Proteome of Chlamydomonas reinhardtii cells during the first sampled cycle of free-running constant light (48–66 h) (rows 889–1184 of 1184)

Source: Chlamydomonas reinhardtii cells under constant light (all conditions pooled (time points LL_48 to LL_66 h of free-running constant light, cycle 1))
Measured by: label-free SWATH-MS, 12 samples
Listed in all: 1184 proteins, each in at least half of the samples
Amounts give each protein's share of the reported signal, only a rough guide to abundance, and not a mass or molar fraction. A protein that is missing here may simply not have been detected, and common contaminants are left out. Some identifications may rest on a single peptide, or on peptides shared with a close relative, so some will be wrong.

CHLRE_05g244950v5, Translocon-associated protein beta [A8I5F7]	21 ppm
CHLRE_12g536850v5, N-acetyltransferase domain-containing protein [A0A2K3D586]	21 ppm
DRC10, Dynein regulatory complex protein 10 [A8J0N6]	21 ppm
CHLRE_06g259650v5, Metallophos domain-containing protein [A0A2K3DMK1]	21 ppm
FAP269, Flagellar associated protein [A8J3J0]	21 ppm
CPLD18, Uncharacterized protein [A8IZ88]	21 ppm
CHLRE_07g348250v5, Ribosome biogenesis protein NOP53 [A0A2K3DL40]	21 ppm
CHLRE_15g636750v5, Glutathione S-transferase [A0A2K3CWI2]	20 ppm
CHLRE_06g260350v5, J domain-containing protein [A0A2K3DMQ4]	20 ppm
CHLRE_01g016528v5, Probable bifunctional methylthioribulose-1-phosphate dehydratase/enolase-phosphatase E1 [A0A2K3E5R9]	20 ppm
tab2, PsaB RNA binding protein [Q7X8Y6]	20 ppm
ISU1, Iron-sulfur cluster assembly protein [Q944M9]	20 ppm
CHLRE_02g086887v5, Peptidase S59 domain-containing protein [A0A2K3E0Z7]	20 ppm
CHLRE_12g490000v5, S1 motif domain-containing protein [A0A2K3D261]	20 ppm
CHLRE_02g115950v5, GH16 domain-containing protein [A0A2K3E3A1]	20 ppm
CHLRE_12g514450v5, PSP domain-containing protein [A0A2K3D3M7]	20 ppm
CHLRE_05g244050v5, Uncharacterized protein [A0A2K3DS99]	20 ppm
CHLRE_16g651500v5, Uncharacterized protein [A8J9F7]	20 ppm
TEF11, S-isoprenylcysteine O-methyltransferase [A8J328]	19 ppm
CHLRE_16g677765v5, A2M domain-containing protein [A0A2K3CVV8]	19 ppm
CHLRE_12g525150v5, Uncharacterized protein [A0A2K3D4C3]	19 ppm
LCI23, Low-CO2-inducible protein [A8J225]	19 ppm
CHLRE_06g307600v5, Nucleosome assembly protein [A0A2K3DRG2]	19 ppm
CHLRE_03g194150v5, Fcf2 pre-rRNA processing C-terminal domain-containing protein [A8IWK7]	19 ppm
CHLRE_01g002050v5, Acid phosphatase [A0A2K3E4V9]	19 ppm
CHLRE_14g608800v5, Chlorophyll b reductase [A0A2K3CX48]	19 ppm
CHLRE_12g542350v5, UspA domain-containing protein [A8IXZ2]	19 ppm
CHLRE_16g667700v5, Nucleotid_trans domain-containing protein [A0A2K3CUG9]	19 ppm
CHLRE_10g428050v5, Uncharacterized protein [A0A2K3D9M9]	19 ppm
CHLRE_17g696350v5, Uncharacterized protein [A8IQZ0]	19 ppm
NHP2, Ribonucloprotein [A8JB67]	19 ppm
CHLRE_13g584500v5, Uncharacterized protein [A8HUB6]	19 ppm
SNE6, UDP-glucose 4-epimerase [A8J9S9]	18 ppm
CHLRE_09g405050v5, Uncharacterized protein [A0A2K3DCJ3]	18 ppm
CHLRE_16g676600v5, Methylenetetrahydrofolate reductase (NAD(P)H) [A0A2K3CVC3]	18 ppm
CHLRE_13g602300v5, SAM_MT_RSMB_NOP domain-containing protein [A0A2K3D1B4]	18 ppm
CHLRE_16g690000v5, Hydroxyproline O-arabinosyltransferase-like domain-containing protein [A8JB80]	18 ppm
CHLRE_16g659150v5, RRM domain-containing protein [A0A2K3CTF1]	18 ppm
CHLRE_03g192350v5, Kelch repeat protein [A8IWE8]	18 ppm
CHLRE_01g034451v5, UBX domain-containing protein [A0A2K3E6Y7]	18 ppm
CGL31, 4a-hydroxytetrahydrobiopterin dehydratase [A8HN94]	18 ppm
CHLRE_09g408300v5, Uncharacterized protein [A0A2K3DFE9]	17 ppm
CHLRE_09g388282v5, Small ribosomal subunit protein bS18c [A0A2K3DDW6]	17 ppm
CHLRE_15g638400v5, UspA domain-containing protein [A0A2K3CWT8]	17 ppm
CHLRE_03g197650v5, PAP_fibrillin domain-containing protein [A0A2K3DYR0]	17 ppm
CHLRE_12g537581v5, MGS-like domain-containing protein [A0A2K3D597]	17 ppm
CHLRE_12g546500v5, Cytochrome b561 domain-containing protein [A0A2K3D6I2]	17 ppm
SHMT3, Serine hydroxymethyltransferase [A8J4R9]	17 ppm
CHLRE_10g421850v5, AD domain-containing protein [A8ICM2]	17 ppm
CHLRE_07g313450v5, Uncharacterized protein [A0A2K3DII2]	17 ppm
CHLRE_02g074100v5, Uncharacterized protein [A0A2K3E004]	17 ppm
CHLRE_02g113100v5, Mitochondrial pyruvate carrier [A8I311]	16 ppm
CHLRE_09g393900v5, GTP_cyclohydro2 domain-containing protein [A0A2K3DDB1]	16 ppm
CLPB1, ClpB chaperone, Hsp100 family [A8JA18]	16 ppm
CHLRE_16g651750v5, Isoleucyl-tRNA synthetase [A8J9F3]	16 ppm
CHLRE_17g726850v5, TROVE domain-containing protein [A0A2K3CQP7]	16 ppm
CPL8, CREG-like beta-barrel domain-containing protein [A8J605]	16 ppm
SMP4, Small nuclear ribonucleoprotein Sm D2 [A8I074]	16 ppm
CHLRE_02g088850v5, 6,7-dimethyl-8-ribityllumazine synthase [A8I8Z1]	16 ppm
ODA4, Flagellar outer dynein arm heavy chain beta [A8J1M5]	16 ppm
CHLRE_05g230600v5, UV-B photoreceptor [A0A141CN32]	16 ppm
PBA2, Proteasome endopeptidase complex [A8IVY4]	16 ppm
CHLRE_03g179901v5, Uncharacterized protein [A0A2K3DXQ3]	15 ppm
CHLRE_06g284550v5, NusG-like N-terminal domain-containing protein [A0A2K3DPV0]	15 ppm
CHLRE_02g078507v5, Uncharacterized protein [A8IAE5]	15 ppm
RPT1, 26S proteasome regulatory subunit [A8IV67]	15 ppm
CHLRE_12g540051v5, Transmembrane protein 186 [A0A2K3D6Z1]	15 ppm
FAP116, Flagellar associated protein [A8JBY2]	15 ppm
CHLRE_13g607900v5, Uncharacterized protein [A0A2K3D1L6]	15 ppm
CHLRE_09g395650v5, Rieske-like [2Fe-2S] domain-containing protein [A8IZY2]	15 ppm
FKB16-4, Peptidylprolyl isomerase [A8JC71]	15 ppm
CHLRE_12g553100v5, Ge1_WD40 domain-containing protein [A0A2K3D608]	15 ppm
CHLRE_09g400627v5, Coenzyme Q-binding protein COQ10 START domain-containing protein [A0A2K3DEZ2]	14 ppm
CHLRE_12g496700v5, Thioredoxin-like protein [A8JGN2]	14 ppm
NUO13, NADH dehydrogenase [ubiquinone] 1 alpha subcomplex subunit 12 [Q6UP31]	14 ppm
CHLRE_10g419950v5, SAM domain-containing protein [A0A2K3D937]	14 ppm
CHLRE_10g428350v5, Uncharacterized protein [A0A2K3D9N2]	14 ppm
CHLRE_08g378750v5, Uncharacterized protein [A0A2K3DHV6]	14 ppm
CHLRE_19g750147v5, Uncharacterized protein [A0A2K3CNC6]	14 ppm
CHLRE_01g028950v5, Rhodanese domain-containing protein [A0A2K3E6L6]	14 ppm
CHLRE_06g302700v5, Uncharacterized protein [A0A2K3DR45]	14 ppm
CHLRE_10g432850v5, Flagellar associated protein [A0A2K3D9Z3]	14 ppm
CHLRE_12g536100v5, Cilia- and flagella-associated protein 126 [A0A2K3D565]	14 ppm
CHLRE_12g552500v5, ZNF380 coiled-coil domain-containing protein [A8IYK8]	14 ppm
CHLRE_17g727950v5, 26S proteasome non-ATPase regulatory subunit 1 homolog [A0A2K3CQS9]	14 ppm
CHLRE_03g146687v5, AMMECR1 domain-containing protein [A0A2K3DVJ2]	14 ppm
CHLRE_12g542950v5, Nup54 domain-containing protein [A0A2K3D6R8]	14 ppm
CHLRE_12g554350v5, Uncharacterized protein [A0A2K3D5W8]	13 ppm
CHLRE_17g710800v5, NifU domain-containing protein [A0A2K3CPM4]	13 ppm
CHLRE_14g619300v5, Peptidyl-prolyl cis-trans isomerase [A0A2K3CXU9]	13 ppm
CHLRE_04g218500v5, ShKT domain-containing protein [A0A2K3DU29]	13 ppm
CHLRE_10g422700v5, Methyltransf_11 domain-containing protein [A0A2K3D9A8]	13 ppm
CHLRE_01g030250v5, 3'(2'),5'-bisphosphate nucleotidase [A8HQG9]	13 ppm
CHLRE_06g305700v5, Uncharacterized protein [A0A2K3DRB6]	13 ppm
COPE1, Coatomer subunit epsilon [A8IWB5]	13 ppm
CHLRE_09g404650v5, Vacuolar protein sorting-associated protein 51 homolog [A0A2K3DCK6]	13 ppm
CHLRE_03g213537v5, Nascent polypeptide-associated complex subunit beta [A8JBX6]	13 ppm
CHLRE_16g686173v5, PPIase cyclophilin-type domain-containing protein [A0A2K3CW45]	13 ppm
CHLRE_11g476650v5, Alpha-dextrin endo-1,6-alpha-glucosidase [A0A2K3D8D2]	13 ppm
VTI1, Qb-SNARE protein, VTI1-family [A8HTE8]	13 ppm
CHLRE_01g004300v5, Asparagine synthetase [glutamine-hydrolyzing] [A8JG07]	12 ppm
CHLRE_03g149250v5, Isocitrate lyase [A0A2K3DVM0]	12 ppm
CHLRE_09g401100v5, TLC domain-containing protein [A0A2K3DCT3]	12 ppm
CHLRE_16g659700v5, Uncharacterized protein [A0A2K3CTI5]	12 ppm
FUM1, Fumarate hydratase [A8HYA9]	12 ppm
CHLRE_09g400050v5, Uncharacterized protein [A0A2K3DCX4]	12 ppm
CHLRE_16g676550v5, Uncharacterized protein [A0A2K3CVC7]	12 ppm
CHLRE_12g540450v5, Uncharacterized protein [A8IYU7]	12 ppm
CHLRE_09g394399v5, Sas10 domain-containing protein [A0A2K3DEF5]	12 ppm
CHLRE_14g627850v5, 4-hydroxy-tetrahydrodipicolinate reductase [A0A2K3CYH1]	12 ppm
ATPvC, V-type proton ATPase subunit C [A8HYU2]	12 ppm
CHLRE_04g231124v5, RNA binding protein [A8JIB8]	12 ppm
CHLRE_10g455500v5, Ring3 protein [A8I0F0]	12 ppm
CHLRE_09g386758v5, Acetolactate synthase [O22547]	12 ppm
PFD1, Prefoldin subunit 3 [A8HXD3]	12 ppm
CHLRE_10g435300v5, Probable M18 family aminopeptidase 2 [A0A2K3DA52]	12 ppm
CHLRE_01g020950v5, Ribosome biogenesis regulatory protein [A0A2K3E650]	12 ppm
CHLRE_11g467712v5, CBM20 domain-containing protein [A0A2K3D7T6]	12 ppm
CCT1, CCT-alpha [A8IIP9]	12 ppm
CHLRE_09g406200v5, Prolyl-tRNA synthetase [A0A2K3DFA0]	12 ppm
PP1A, Serine/threonine-protein phosphatase [Q9XGU3]	12 ppm
CHLRE_01g051100v5, SKIP_SNW domain-containing protein [A0A2K3E831]	11 ppm
CHLRE_03g169900v5, CR008 protein [Q84X79]	11 ppm
CHLRE_03g164700v5, Uncharacterized protein [A0A2K3DWN5]	11 ppm
CHLRE_01g048950v5, Uridine 5'-monophosphate synthase [A0A2K3E7W9]	11 ppm
CHLRE_10g439850v5, Transmembrane 9 superfamily member [A8IIL1]	11 ppm
CHLRE_13g604600v5, Small acidic protein-like domain-containing protein [A0A2K3D1C1]	11 ppm
NUOS1, NADH:ubiquinone oxidoreductase 76 kDa subunit [A8IVJ7]	11 ppm
PSY, 15-cis-phytoene synthase [Q6J214]	11 ppm
CHLRE_03g201300v5, DOMON domain-containing protein [A0A2K3DZF2]	11 ppm
CHLRE_02g095121v5, S4 domain-containing protein [A0A2K3E1S1]	11 ppm
CHLRE_07g337650v5, Pyruvate dehydrogenase E1 component subunit alpha [A0A2K3DKC3]	11 ppm
FKB15-4, Peptidylprolyl isomerase [A8J740]	11 ppm
ATP6, F-ATPase protein 6 [Q8RVB8]	11 ppm
MIP1, Aquaporin, glycerol transport activity [Q5VLJ9]	11 ppm
CHLRE_12g558600v5, Uncharacterized protein [A0A2K3D5P3]	11 ppm
CHLRE_08g366400v5, Ubiquitin receptor RAD23 [A0A2K3DGX6]	11 ppm
CHLRE_12g507051v5, Glycosyl hydrolase family 32 N-terminal domain-containing protein [A0A2K3D2V6]	11 ppm
CHLRE_01g028250v5, Serine aminopeptidase S33 domain-containing protein [A8HQA9]	11 ppm
CHLRE_11g467723v5, 3-oxoacyl-[acyl-carrier-protein] synthase [A0A2K3D7U3]	10 ppm
CHLRE_12g494550v5, RRM domain-containing protein [A0A2K3D1S7]	10 ppm
CHLRE_02g111800v5, Uncharacterized protein [A0A2K3E312]	10 ppm
CHLRE_12g533351v5, Uncharacterized protein [A0A2K3D4Y8]	10 ppm
CHLRE_03g146527v5, Glutamate-5-semialdehyde dehydrogenase [A0A2K3DVH9]	10 ppm
CHLRE_03g199300v5, Aha1_N domain-containing protein [A0A2K3DZH5]	9.9 ppm
CHLRE_06g259600v5, Vps53_N domain-containing protein [A0A2K3DMM6]	9.9 ppm
CHLRE_02g081100v5, GRAM domain-containing protein [A0A2K3E0J1]	9.9 ppm
IPY3, Inorganic diphosphatase [A8J133]	9.9 ppm
CHLRE_16g688650v5, Uncharacterized protein [A0A2K3CU52]	9.9 ppm
CHLRE_12g519050v5, ABM domain-containing protein [A8J648]	9.8 ppm
CHLRE_07g319300v5, PPDK_N domain-containing protein [A0A2K3DIY0]	9.8 ppm
CHLRE_12g501100v5, TRAM domain-containing protein [A0A2K3D379]	9.7 ppm
CHLRE_02g082300v5, Ribosomal RNA-processing protein 14/surfeit locus protein 6 C-terminal domain-containing protein [A0A2K3E0K0]	9.6 ppm
CHLRE_03g157850v5, Uncharacterized protein [A0A2K3DW55]	9.5 ppm
CHLRE_03g189350v5, DUF7148 domain-containing protein [A0A2K3DYA5]	9.5 ppm
HCP2, Hybrid-cluster protein [A8J091]	9.5 ppm
CHLRE_17g725750v5, TROVE domain-containing protein [A0A2K3CQL0]	9.5 ppm
PRPL34, Plastid ribosomal protein L34 [A8HQG3]	9.5 ppm
CHLRE_16g689311v5, Uncharacterized protein [A0A2K3CW85]	9.5 ppm
CHLRE_06g278254v5, Protein kinase domain-containing protein [A0A2K3DPC1]	9.5 ppm
RAB23, Small rab-related GTPase [A8HX77]	9.5 ppm
CHLRE_21g752647v5, Uncharacterized protein [A0A2K3CNA5]	9.4 ppm
CHLRE_09g402450v5, AAA domain-containing protein [A0A2K3DCQ1]	9.4 ppm
CHLRE_06g303700v5, Uncharacterized protein [A0A2K3DR63]	9.4 ppm
GBA1, Elongation factor Tu, chloroplastic [A8JCK3]	9.3 ppm
CHLRE_24g755747v5, Uncharacterized protein [A0A2K3CN41]	9.3 ppm
CHLRE_12g537450v5, Uncharacterized protein [A0A2K3D591]	9.2 ppm
clpP, ATP-dependent Clp protease proteolytic subunit [P42380]	9 ppm
CHLRE_01g009900v5, Uncharacterized protein [A0A2K3E5G5]	8.9 ppm
CHLRE_09g399300v5, Peptidylprolyl isomerase [A0A2K3DCZ2]	8.9 ppm
CGLD19, Nucleotide-diphospho-sugar transferase domain-containing protein [A8IUY7]	8.8 ppm
FAP106, Flagellar associated protein [A8J098]	8.8 ppm
COPB2, Coatomer subunit beta' [A8JGS8]	8.7 ppm
CHLRE_03g207713v5, Aamy domain-containing protein [A0A2K3DZS6]	8.7 ppm
CHLRE_17g715350v5, Arf-GAP domain-containing protein [A0A2K3CPX1]	8.7 ppm
CLPR2, ATP-dependent Clp protease proteolytic subunit [A8IS47]	8.6 ppm
CHLRE_17g734300v5, AIG1-type G domain-containing protein [A0A2K3CR90]	8.6 ppm
CHLRE_03g204950v5, SAP domain-containing protein [A0A2K3DZ41]	8.6 ppm
CHLRE_12g540500v5, Peroxisomal biogenesis factor 11 [A0A2K3D6X8]	8.4 ppm
CHLRE_05g234639v5, T-complex protein 1 subunit delta [A0A2K3DSK9]	8.4 ppm
CHLRE_12g495250v5, Uncharacterized protein [A0A2K3D212]	8.3 ppm
CHLRE_14g614950v5, Uncharacterized protein [A0A2K3CXL0]	8.3 ppm
CHLRE_02g092250v5, Peptidylprolyl isomerase [A0A2K3E1B6]	8.1 ppm
VPS5A, Subunit of retromer complex [A8J216]	8 ppm
CHLRE_09g394621v5, CBM20 domain-containing protein [A0A2K3DEH1]	7.9 ppm
AOT3, Amino acid permease [A8IF06]	7.9 ppm
CHLRE_17g719900v5, CBM20 domain-containing protein [A0A2K3CQ83]	7.9 ppm
CHLRE_12g527050v5, CRAL-TRIO domain-containing protein [A0A2K3D4I8]	7.9 ppm
CHLRE_06g292000v5, VHS domain-containing protein [A0A2K3DQG7]	7.8 ppm
CHLRE_17g730650v5, VASt domain-containing protein [A0A2K3CQX9]	7.7 ppm
CHLRE_06g251200v5, Intraflagellar transport protein 43 [A0A2K3DLZ2]	7.7 ppm
CHLRE_03g145967v5, tRNA-binding domain-containing protein [A0A2K3DVD7]	7.7 ppm
CHLRE_06g301850v5, Uncharacterized protein [A0A2K3DR43]	7.6 ppm
CHLRE_12g537100v5, Valyl-tRNA synthetase [A0A2K3D577]	7.6 ppm
CHLRE_12g499750v5, RRM domain-containing protein [A0A2K3D3A9]	7.6 ppm
CHLRE_11g479750v5, SRP54 domain-containing protein [A0A2K3D8M7]	7.6 ppm
CHLRE_01g036850v5, Proline dehydrogenase [A0A2K3E796]	7.6 ppm
CHLRE_03g152450v5, FHA domain-containing protein [A0A2K3DVT6]	7.5 ppm
CHLRE_08g361500v5, Uncharacterized protein [A0A2K3DGK2]	7.5 ppm
CHLRE_12g509350v5, EF-hand domain-containing protein [A0A2K3D2Q7]	7.4 ppm
CHLRE_06g289500v5, Uncharacterized protein [A8J2G3]	7.4 ppm
CHLRE_09g387245v5, Dolichyl-diphosphooligosaccharide--protein glycotransferase [A0A2K3DDT9]	7.3 ppm
RSP3, Radial spoke protein 3 [A8J2J7]	7.3 ppm
CHLRE_13g581450v5, PCI domain-containing protein [A0A2K3D0E5]	7.3 ppm
SPL5, Pre-mRNA-splicing factor [A8IC90]	7.3 ppm
CHLRE_01g053000v5, Glycerol-3-phosphate dehydrogenase [A0A0B5KTL4]	7.2 ppm
CHLRE_12g537200v5, Oxoglutarate dehydrogenase (succinyl-transferring) [A0A2K3D581]	7.2 ppm
CHLRE_05g232752v5, Uncharacterized protein [A0A2K3DRW2]	7.1 ppm
CHLRE_03g165350v5, Apple domain-containing protein [A0A2K3DWP0]	7 ppm
CHLRE_05g241639v5, YchJ-like middle NTF2-like domain-containing protein [A0A2K3DSM3]	7 ppm
CHLRE_17g702650v5, HMG box domain-containing protein [A0A2K3CP12]	7 ppm
CHLRE_08g384150v5, Uncharacterized protein [A0A2K3DI87]	6.9 ppm
TEF9, Uncharacterized protein [A8J635]	6.8 ppm
CHLRE_16g687294v5, Ferredoxin thioredoxin reductase, variable chain [A8JA70]	6.7 ppm
CHLRE_07g323250v5, Uncharacterized protein [A0A2K3DJ61]	6.7 ppm
CHLRE_10g433000v5, Glycine--tRNA ligase [A0A2K3D9Z9]	6.7 ppm
CHLRE_03g185050v5, TPH domain-containing protein [A0A2K3DY02]	6.7 ppm
CHLRE_12g551100v5, Uncharacterized protein [A0A2K3D656]	6.6 ppm
CHLRE_04g230928v5, Sulfhydryl oxidase [A0A2K3DV09]	6.5 ppm
CHLRE_12g513750v5, Glutaredoxin domain-containing protein [A0A2K3D3L4]	6.5 ppm
CHLRE_08g373100v5, Cytochrome P450 [A0A2K3DHB8]	6.5 ppm
CHLRE_11g467778v5, uracil phosphoribosyltransferase [A0A2K3D7Z5]	6.5 ppm
CHLRE_09g398067v5, Peptidylprolyl isomerase [A0A2K3DES1]	6.5 ppm
CHLRE_10g452350v5, Uncharacterized protein [A8I017]	6.4 ppm
CHLRE_07g349200v5, Uncharacterized protein [A0A2K3DL49]	6.3 ppm
CHLRE_07g332450v5, Thiamine pyrimidine synthase [A8IGU4]	6.3 ppm
CHLRE_03g195500v5, Patatin [A0A2K3DYL8]	6.3 ppm
CHLRE_08g365450v5, Uncharacterized protein [A0A2K3DGW6]	6.2 ppm
FAP140, Flagellar associated protein [A8J199]	6.2 ppm
CHLRE_17g737050v5, Rab-GAP TBC domain-containing protein [A0A2K3CRG0]	6.1 ppm
CHLRE_08g367300v5, Uncharacterized protein [A0A2K3DGY3]	6.1 ppm
CHLRE_06g308900v5, Omp85 domain-containing protein [A0A2K3DRJ6]	6 ppm
SHKG1, 3-phosphoshikimate 1-carboxyvinyltransferase [A8JH48]	6 ppm
CHLRE_12g504150v5, Nfu_N domain-containing protein [A0A2K3D340]	6 ppm
CHLRE_13g578012v5, Methyltransferase small domain-containing protein [A0A2K3D051]	5.9 ppm
CHLRE_08g377200v5, Uncharacterized protein [A0A2K3DHS8]	5.9 ppm
ERG25, Sterol desaturase [A8HXF2]	5.9 ppm
CHLRE_12g529500v5, Putative rRNA methyltransferase [A0A2K3D4Q6]	5.8 ppm
CHLRE_14g623800v5, N-acetyltransferase domain-containing protein [A0A2K3CY59]	5.8 ppm
CHLRE_01g017750v5, Protein kinase domain-containing protein [A0A2K3E5X3]	5.7 ppm
CHLRE_12g508200v5, KRR-R motif-containing protein 1 [A0A2K3D2R4]	5.7 ppm
CHLRE_16g673841v5, SREBP regulating gene protein [A8J3C2]	5.6 ppm
CHLRE_03g166650v5, ATP-dependent RNA helicase [A0A2K3DWS4]	5.6 ppm
CHLRE_17g743597v5, Uncharacterized protein [A0A2K3CRX4]	5.5 ppm
PRP19, Pre-mRNA-processing factor 19 [A8I9S6]	5.5 ppm
CHLRE_12g500400v5, Uncharacterized protein [A0A2K3D3B3]	5.4 ppm
CHLRE_03g177200v5, RRM domain-containing protein [A0A2K3DXG9]	5.2 ppm
CHLRE_17g746597v5, Carboxypeptidase [A0A2K3CS44]	5.1 ppm
CHLRE_03g176350v5, Plastid lipid-associated protein/fibrillin conserved domain-containing protein [A0A2K3DXF8]	5.1 ppm
CHLRE_02g094450v5, Pherophorin domain-containing protein [A0A2K3E1H8]	5 ppm
CHLRE_16g685200v5, RRM domain-containing protein [A0A2K3CUS5]	5 ppm
cpn60C, Mitochondrial chaperonin 60 [I2FKQ9]	4.9 ppm
CHLRE_09g396500v5, Sucrose phosphatase-like domain-containing protein [A0A2K3DD66]	4.9 ppm
CHLRE_02g095133v5, NAD(P)-bd_dom domain-containing protein [A0A2K3E1Q4]	4.9 ppm
CHLRE_12g522800v5, Uncharacterized protein [A0A2K3D465]	4.9 ppm
CHLRE_10g436900v5, CDP-diacylglycerol synthase [A0A2K3DA89]	4.8 ppm
CHLRE_06g296250v5, Lysine--tRNA ligase [A0A2K3DQL0]	4.7 ppm
CHLRE_04g217949v5, EF-hand domain-containing protein [A0A2K3DTI7]	4.7 ppm
CHLRE_08g358900v5, Hypoxanthine phosphoribosyltransferase [A0A2K3DGA9]	4.7 ppm
CHLRE_14g621000v5, Crooked neck protein [A0A2K3CXZ4]	4.7 ppm
TRXo, Thioredoxin o [Q84XS0]	4.6 ppm
CHLRE_07g323950v5, Fe2OG dioxygenase domain-containing protein [A0A2K3DJ81]	4.6 ppm
CHLRE_02g087150v5, Uncharacterized protein [A0A2K3E125]	4.6 ppm
CHLRE_07g320100v5, Uncharacterized protein [A0A2K3DJ02]	4.6 ppm
CHLRE_17g731800v5, Kazal-like domain-containing protein [A0A2K3CR10]	4.5 ppm
CHLRE_02g099300v5, Uncharacterized protein [A0A2K3E268]	4.5 ppm
CHLRE_03g156250v5, Ysc84 domain-containing protein [A0A2K3DW14]	4.5 ppm
CHLRE_12g521300v5, Uncharacterized protein [A8J5W4]	4.4 ppm
CHLRE_17g708100v5, Hypoxanthine phosphoribosyltransferase [A8IR93]	4.3 ppm
CHLRE_03g178600v5, DNA topoisomerase I [A0A2K3DXL6]	4.2 ppm
CHLRE_10g432000v5, DNA damage-binding protein 1 [A0A2K3D9X5]	4.1 ppm
CHLRE_09g390615v5, Lipase_3 domain-containing protein [A0A2K3DE56]	4 ppm
CHLRE_14g627433v5, EamA domain-containing protein [A0A2K3CYF6]	4 ppm
CHLRE_01g029650v5, Vacuolar protein sorting-associated protein 35 [A0A2K3E6N4]	4 ppm
CHLRE_17g697934v5, Mitochondrial inner membrane protease ATP23 [A0A2K3CNP6]	4 ppm
CHLRE_07g337800v5, Mitochondrial ribosomal protein S17 [A0A2K3DKB4]	3.9 ppm
CHLRE_15g643600v5, SufBD_N domain-containing protein [A0A2K3CWZ1]	3.8 ppm
CHLRE_12g513600v5, Protein SGT1 homolog [A0A2K3D3K8]	3.6 ppm
CHLRE_11g478950v5, Uncharacterized protein [A0A2K3D8I9]	3.5 ppm
CHLRE_02g090650v5, Sec20 C-terminal domain-containing protein [A0A2K3E180]	3.5 ppm
CHLRE_12g513701v5, RNA helicase [A0A2K3D3N2]	3.5 ppm
CHLRE_04g217550v5, Eukaryotic translation initiation factor 3 subunit C [A0A2K3DTD5]	3.3 ppm
CHLRE_11g467531v5, Flagellar associated protein [A0A2K3D764]	3.3 ppm
CHLRE_10g446900v5, Uncharacterized protein [A0A2K3DAW8]	3.2 ppm
CHLRE_07g336750v5, Uncharacterized protein [A0A2K3DKA0]	3.2 ppm
CHLRE_06g304800v5, Epidermal growth factor receptor substrate 15 [A0A2K3DR92]	3.1 ppm
CHLRE_17g716400v5, zf-C2H2_2 domain-containing protein [A0A2K3CPY6]	3.1 ppm
CHLRE_04g227900v5, Uncharacterized protein [A0A2K3DUR3]	3 ppm
CHLRE_17g726050v5, Ubiquitin carboxyl-terminal hydrolase [A0A2K3CQM1]	2.8 ppm
ECT, CTP:phosphoethanolamine cytidylyltransferase [Q84JV7]	2.6 ppm
CHLRE_02g144850v5, Uncharacterized protein [A0A2K3E3V5]	2.6 ppm
CHLRE_02g093300v5, DUF1716 domain-containing protein [A0A2K3E1E8]	2.4 ppm
CHLRE_17g740850v5, Uncharacterized protein [A0A2K3CRQ7]	2.3 ppm
CHLRE_17g721650v5, MEKHLA domain-containing protein [A0A2K3CQC0]	1.8 ppm
CHLRE_13g604300v5, Uncharacterized protein [A8JAW1]	1.4 ppm
CHLRE_01g034380v5, RanBP2-type domain-containing protein [A0A2K3E711]	1.4 ppm